Tgtp1, T-cell-specific guanine nucleotide triphosphate-binding protein 1, Mus musculus [Q62293]

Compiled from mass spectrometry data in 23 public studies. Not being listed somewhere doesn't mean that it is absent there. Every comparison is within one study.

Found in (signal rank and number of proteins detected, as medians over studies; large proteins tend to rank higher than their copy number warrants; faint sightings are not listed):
- naive CD4+ T cells  #400 of 2300 (2 studies, 340 to 450)
- urine  #320 of 640 (1 study)
- cortical thymic epithelial cells  #740 of 2900 (1 study)
- lymph node T cells  #1200 of 7000 (1 study)
- hematopoietic stem cells  #540 of 1400 (2 studies, 530 to 560)
- hepatocellular carcinoma tumor  #590 of 1100 (1 study)
- preCFU-E bone marrow progenitors  #1200 of 4400 (1 study)
- reticulocytes  #1000 of 2700 (1 study)
- skin fibroblasts  #1600 of 5400 (1 study)
- preMegE bone marrow progenitors  #1400 of 4200 (1 study)
- splenic red pulp macrophages  #1800 of 6400 (1 study)
- Ba/F3 cells  #2200 of 5700 (1 study)
- kidney (Mus musculus with Mouse kidney parvovirus)  #1400 of 2100 (1 study)
- preosteoclasts  #2400 of 5600 (1 study)
- peritoneal macrophages  #2800 of 6800 (1 study)
- reprogrammed hepatocytes  #2500 of 3800 (1 study)
- peritoneal exudate cells  #2800 of 4700 (1 study)
- peritoneal mast cells  #2800 of 4700 (1 study)
- aorta  #3100 of 4800 (1 study)
- AML cells  #3500 of 5600 (1 study)

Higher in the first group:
- kidney of 21-month-old male C57BL/6J mice | young plasma sEV injection vs PBS injection | 1.6x (n=4)
- liver of adult mice | ACE2 knockout vs wild type | 1.6x (n=4)
- in vitro differentiated Th17 T cells from mouse | Stat3 S727 mutant vs wild type | 3x (n=4)

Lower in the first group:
- mouse iKras pancreatic ductal adenocarcinoma cells | Kras G12D induction (doxycycline 24 h) vs uninduced | 3x (n=2)
- naive CD4+ T cells purified from spleens of mice | 24 h activation with anti-CD3/CD28 vs resting, young mice | 4.5x (n=3)